Mus musculus H2bu1

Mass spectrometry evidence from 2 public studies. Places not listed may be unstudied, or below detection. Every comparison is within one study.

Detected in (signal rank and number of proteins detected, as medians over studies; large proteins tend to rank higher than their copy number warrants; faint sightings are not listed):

  sciatic nerve	#1600 of 6800 (2 studies, 1100 to 2100)

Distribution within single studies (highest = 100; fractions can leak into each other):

  dorsal spinal cord 100, dorsal root ganglion 55, sciatic nerve 22

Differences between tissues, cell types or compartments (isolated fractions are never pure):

  dorsal spinal cord vs dorsal root ganglia [Mus musculus]: 1.8× higher (n=6)